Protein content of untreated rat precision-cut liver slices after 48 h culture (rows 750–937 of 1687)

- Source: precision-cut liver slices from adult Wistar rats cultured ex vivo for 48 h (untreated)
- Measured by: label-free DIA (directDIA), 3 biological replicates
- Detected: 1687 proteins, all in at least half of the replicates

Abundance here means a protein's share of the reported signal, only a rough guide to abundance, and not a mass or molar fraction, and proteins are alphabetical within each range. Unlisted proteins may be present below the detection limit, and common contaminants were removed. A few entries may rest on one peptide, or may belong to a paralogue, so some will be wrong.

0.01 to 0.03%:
- Abcb7 – Iron-sulfur clusters transporter ABCB7, mitochondrial
- Abcd3 – ATP-binding cassette sub-family D member 3
- Acat2 – Acetyl-CoA acetyltransferase, cytosolic
- Acot1 – Acyl-coenzyme A thioesterase 1
- Acy3 – N-acyl-aromatic-L-amino acid amidohydrolase (carboxylate-forming)
- Adh4 – All-trans-retinol dehydrogenase [NAD(+)] ADH4
- Ambp – Protein AMBP
- Ap2s1 – AP-2 complex subunit sigma
- Arsb – Arylsulfatase B
- Aspg – 60 kDa lysophospholipase
- Atp6v1b2 – V-type proton ATPase subunit B, brain isoform
- Bgn – Biglycan
- Ca2 – Carbonic anhydrase 2
- Capzb – F-actin-capping protein subunit beta
- Cbr1 – Carbonyl reductase [NADPH] 1
- Cd47 – Leukocyte surface antigen CD47
- Ceacam1 – Cell adhesion molecule CEACAM1
- Clic4 – Chloride intracellular channel protein 4
- Cmas – N-acylneuraminate cytidylyltransferase
- Cops3 – COP9 signalosome complex subunit 3
- Cops4 – COP9 signalosome complex subunit 4
- Coq9 – Ubiquinone biosynthesis protein COQ9, mitochondrial
- Cox7a2 – Cytochrome c oxidase subunit 7A2, mitochondrial
- Crmp1 – Dihydropyrimidinase-related protein 1
- Crym – Ketimine reductase mu-crystallin
- Cryz – Quinone oxidoreductase
- Ctnnb1 – Catenin beta-1
- Ctsb – Cathepsin B
- Ctsc – Dipeptidyl peptidase 1
- Ctsz – Cathepsin Z
- Cyp27a1 – Sterol 26-hydroxylase, mitochondrial
- Cyp3a9 – Cytochrome P450 3A9
- Dbi – Acyl-CoA-binding protein
- Ddb1 – DNA damage-binding protein 1
- Ddc – Aromatic-L-amino-acid decarboxylase
- Dhcr24 – Delta(24)-sterol reductase
- Dpysl2 – Dihydropyrimidinase-related protein 2
- Dync1h1 – Cytoplasmic dynein 1 heavy chain 1
- Eif3c – Eukaryotic translation initiation factor 3 subunit C
- Eif3e – Eukaryotic translation initiation factor 3 subunit E
- Emc2 – ER membrane protein complex subunit 2
- Emc3 – ER membrane protein complex subunit 3
- Enpp1 – Ectonucleotide pyrophosphatase/phosphodiesterase family member 1
- Ephx2 – Bifunctional epoxide hydrolase 2
- F2 – Prothrombin
- Fabp4 – Fatty acid-binding protein, adipocyte
- Fgl1 – Fibrinogen-like protein 1
- Fkbp1a – Peptidyl-prolyl cis-trans isomerase FKBP1A
- Flnc – Filamin-C
- Fth1 – Ferritin heavy chain
- Ftl1/Ripor2 – Ferritin light chain 1
- Fxr1 – RNA-binding protein FXR1
- G6pdx – Glucose-6-phosphate 1-dehydrogenase
- Galk2 – N-acetylgalactosamine kinase
- Gclc – Glutamate--cysteine ligase catalytic subunit
- Gcsh – Glycine cleavage system H protein, mitochondrial
- Ggcx – Vitamin K-dependent gamma-carboxylase
- Ghitm – Growth hormone-inducible transmembrane protein
- Glo1 – Lactoylglutathione lyase
- Glrx3 – Glutaredoxin-3
- Gmppa – Mannose-1-phosphate guanylyltransferase regulatory subunit alpha
- Hdac1 – Histone deacetylase 1
- Hexa – Beta-hexosaminidase subunit alpha
- Hint3 – Adenosine 5'-monophosphoramidase HINT3
- Hnrnpa1 – Heterogeneous nuclear ribonucleoprotein A1
- Hnrnpdl – Heterogeneous nuclear ribonucleoprotein D-like
- Hprt1 – Hypoxanthine-guanine phosphoribosyltransferase
- Hsd17b8 – (3R)-3-hydroxyacyl-CoA dehydrogenase
- Hspa1l – Heat shock 70 kDa protein 1-like
- Htra4 – Serine protease HTR4
- Ier3ip1 – Immediate early response 3-interacting protein 1
- Isoc1 – Isochorismatase domain-containing protein 1
- Itgb1 – Integrin beta-1
- Itih3 – Inter-alpha-trypsin inhibitor heavy chain H3
- Itpa – Inosine triphosphate pyrophosphatase
- Iyd – Iodotyrosine deiodinase 1
- Kars1 – Lysine--tRNA ligase
- Keg1 – Glycine N-acyltransferase-like protein Keg1
- Khsrp – Far upstream element-binding protein 2
- Kpnb1 – Importin subunit beta-1
- Lamp1 – Lysosome-associated membrane glycoprotein 1
- Lgals3 – Galectin-3
- Lmf2 – Lipase maturation factor 2
- Lmnb1 – Lamin-B1
- Lta4h – Leukotriene A-4 hydrolase
- Lypla1 – Acyl-protein thioesterase 1
- M6pr – Cation-dependent mannose-6-phosphate receptor
- Man2a1 – Alpha-mannosidase 2
- Map1 – T-kininogen 1
- Mpc2 – Mitochondrial pyruvate carrier 2
- Mt-cyb – Cytochrome b
- Mt-nd5 – NADH-ubiquinone oxidoreductase chain 5
- Mtarc2 – Mitochondrial amidoxime reducing component 2
- Myadm – Myeloid-associated differentiation marker
- Mybbp1a – Myb-binding protein 1A
- Myo1b – Unconventional myosin-Ib
- Naxe – NAD(P)H-hydrate epimerase
- Ndrg2 – Protein NDRG2
- Ndufa10 – NADH dehydrogenase [ubiquinone] 1 alpha subcomplex subunit 10, mitochondrial
- Nfs1 – Cysteine desulfurase
- Nsf – Vesicle-fusing ATPase
- Nsfl1c – NSFL1 cofactor p47
- Nxpe4 – NXPE family member 4
- Ola1 – Obg-like ATPase 1
- Opa1 – Dynamin-like GTPase OPA1, mitochondrial
- Oplah – 5-oxoprolinase
- Pctp – Phosphatidylcholine transfer protein
- Pcyox1 – Prenylcysteine oxidase 1
- Pdk1 – [Pyruvate dehydrogenase (acetyl-transferring)] kinase isozyme 1, mitochondrial
- Pdk2 – [Pyruvate dehydrogenase (acetyl-transferring)] kinase isozyme 2, mitochondrial
- Pdxk – Pyridoxal kinase
- Pef1 – Peflin
- Pgrmc2 – Membrane-associated progesterone receptor component 2
- Pkm – Pyruvate kinase PKM
- Pmpcb – Mitochondrial-processing peptidase subunit beta
- Pnpo – Pyridoxine-5'-phosphate oxidase
- Ppid – Peptidyl-prolyl cis-trans isomerase D
- Ppif – Peptidyl-prolyl cis-trans isomerase F, mitochondrial
- Ppp2r1b – Serine/threonine-protein phosphatase 2A 65 kDa regulatory subunit A beta isoform
- Preb – Guanine nucleotide-exchange factor SEC12
- Prkar1a – cAMP-dependent protein kinase type I-alpha regulatory subunit
- Prkar2a – cAMP-dependent protein kinase type II-alpha regulatory subunit
- Prxl2a – Peroxiredoxin-like 2A
- Psma2 – Proteasome subunit alpha type-2
- Psma5 – Proteasome subunit alpha type-5
- Psmb3 – Proteasome subunit beta type-3
- Psmb6 – Proteasome subunit beta type-6
- Psmb8 – Proteasome subunit beta type-8
- Psmb9 – Proteasome subunit beta type-9
- Psmc1 – 26S proteasome regulatory subunit 4
- Psmc2 – 26S proteasome regulatory subunit 7
- Psmd1 – 26S proteasome non-ATPase regulatory subunit 1
- Psmd2 – 26S proteasome non-ATPase regulatory subunit 2
- Psme2 – Proteasome activator complex subunit 2
- Ptgr2 – Prostaglandin reductase 2
- Pxmp2 – Peroxisomal membrane protein 2
- Pyroxd2 – Pyridine nucleotide-disulfide oxidoreductase domain-containing protein 2
- Rab14 – Ras-related protein Rab-14
- Rab6a – Ras-related protein Rab-6A
- Rars1 – Arginine--tRNA ligase, cytoplasmic
- Rbp1 – Retinol-binding protein 1
- Rbp4 – Retinol-binding protein 4
- Rlc-a/Myl12b – Myosin regulatory light chain RLC-A
- Rpl23a – Large ribosomal subunit protein uL23
- Rpl32 – Large ribosomal subunit protein eL32
- Rps19 – Small ribosomal subunit protein eS19
- Rras – Ras-related protein R-Ras
- Rtn3 – Reticulon-3
- Scly – Selenocysteine lyase
- Scrn2 – Secernin-2
- Sec22b – Vesicle-trafficking protein SEC22b
- Serpina3k – Serine protease inhibitor A3K
- Sgpl1 – Sphingosine-1-phosphate lyase 1
- Slc16a1 – Monocarboxylate transporter 1
- Slc38a3 – Sodium-coupled neutral amino acid transporter 3
- Slc67a1 – Solute carrier family 22 member 18
- Soat2 – Sterol O-acyltransferase 2
- Spryd4 – SPRY domain-containing protein 4
- Sptbn2 – Spectrin beta chain, non-erythrocytic 2
- St13 – Hsc70-interacting protein
- St6gal1 – Beta-galactoside alpha-2,6-sialyltransferase 1
- Stbd1 – Starch-binding domain-containing protein 1
- Stx5 – Syntaxin-5
- Sub1 – Activated RNA polymerase II transcriptional coactivator p15
- Sult1c1 – Sulfotransferase 1C1
- Syncrip – Heterogeneous nuclear ribonucleoprotein Q
- Tagln2 – Transgelin-2
- Tm9sf2 – Transmembrane 9 superfamily member 2
- Tmed7 – Transmembrane emp24 domain-containing protein 7
- Tmem109 – Voltage-gated monoatomic cation channel TMEM109
- Tmem11 – Transmembrane protein 11, mitochondrial
- Tmem14c – Transmembrane protein 14C
- Tomm22 – Mitochondrial import receptor subunit TOM22 homolog
- Tomm70 – Mitochondrial import receptor subunit TOM70
- Tor1aip2 – Torsin-1A-interacting protein 2
- Tra2b – Transformer-2 protein homolog beta
- Tram1 – Translocating chain-associated membrane protein 1
- Trim28 – Transcription intermediary factor 1-beta
- Ttpa – Alpha-tocopherol transfer protein
- Ttr – Transthyretin
- Ube2v2 – Ubiquitin-conjugating enzyme E2 variant 2
- Ufl1 – E3 UFM1-protein ligase 1
- Vps26a – Vacuolar protein sorting-associated protein 26A
- Xpnpep1 – Xaa-Pro aminopeptidase 1
- Xylb – Xylulose kinase
- Ywhab – 14-3-3 protein beta/alpha
- Ywhah – 14-3-3 protein eta

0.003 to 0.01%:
- Abcc2 – ATP-binding cassette sub-family C member 2